RAD50 (RAD50 double strand break repair protein) in Sus scrofa

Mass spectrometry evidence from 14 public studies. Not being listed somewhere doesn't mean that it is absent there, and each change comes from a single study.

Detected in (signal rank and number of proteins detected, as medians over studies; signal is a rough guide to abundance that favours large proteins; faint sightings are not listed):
- granulosa cells | #130 of 3700 (2 studies, 82 to 170)
- endometrium | #760 of 5100 (1 study)
- kidney | #1300 of 3300 (1 study)
- anterior pituitary cells | #2000 of 6400 (1 study)
- right ventricle | #2000 of 5000 (1 study)
- left atrium | #2100 of 5200 (1 study)
- peripheral blood mononuclear cells | #1500 of 2800 (1 study)
- left ventricle | #2000 of 5000 (1 study)
- right atrium | #2100 of 5200 (1 study)
- pancreatic ductal organoids | #2900 of 8300 (1 study)
- pituitary gland | #2800 of 6400 (1 study)
- longissimus dorsi muscle | #2600 of 5100 (1 study)
- liver | #3100 of 5600 (1 study)
- pancreas | #3600 of 6500 (2 studies, 2700 to 4400)
- lung | #3500 of 6100 (1 study)

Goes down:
- longissimus dorsi muscle of large-body Lijiang pigs; 6 months vs 0 months old, large-body Lijiang pigs: 1.8x (n=3)